ELAPOR1 Endosome-lysosome associated apoptosis and autophagy regulator 1, Sus scrofa

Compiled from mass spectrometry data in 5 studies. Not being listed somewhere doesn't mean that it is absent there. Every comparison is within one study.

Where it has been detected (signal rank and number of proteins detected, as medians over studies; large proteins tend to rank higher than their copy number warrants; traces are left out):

* pancreas: #690 of 6500 (2 studies, 590 to 790)
* anterior pituitary cells: #1200 of 6400 (1 study)
* endometrium: #2800 of 5100 (1 study)

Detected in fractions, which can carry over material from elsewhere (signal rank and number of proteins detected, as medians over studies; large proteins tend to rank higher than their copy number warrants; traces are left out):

* gastric parietal cells, stimulation-associated vesicles: #220 of 2400 (1 study)
* gastric parietal cells, tubulovesicles: #290 of 2400 (1 study)